# Vitis vinifera VIT_06s0009g02790 (dihydropyrimidinase)

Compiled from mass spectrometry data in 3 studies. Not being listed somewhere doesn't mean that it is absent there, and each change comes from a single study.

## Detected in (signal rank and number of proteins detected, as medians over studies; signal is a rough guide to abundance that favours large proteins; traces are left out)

- berry skin (Vitis vinifera with Vitis labrusca) | rank 140 of 820 (1 study)
- berry skin | rank 200 of 1000 (1 study)
- leaf | rank 350 of 2900 (1 study)
- leaf (Vitis vinifera with Grapevine red blotch virus) | rank 360 of 3000 (1 study)
- leaf petiole (Vitis vinifera with Grapevine red blotch virus) | rank 500 of 4000 (1 study)
- berry skin (Vitis vinifera with Vitis berlandieri with Vitis riparia) | rank 260 of 1000 (1 study)
- leaf petiole | rank 540 of 3900 (1 study)
- young leaf | rank 550 of 2400 (1 study)
- young leaf (Vitis vinifera with Grapevine red blotch virus) | rank 630 of 2400 (1 study)
- berry mesocarp | rank 680 of 1400 (1 study)

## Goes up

- veraison vs pre-veraison, in berry mesocarp of Niagara Rosada grapevine: 2.1× (n=3)

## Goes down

- post-veraison vs veraison, in berry mesocarp of Niagara Rosada grapevine: 1.6× (n=3)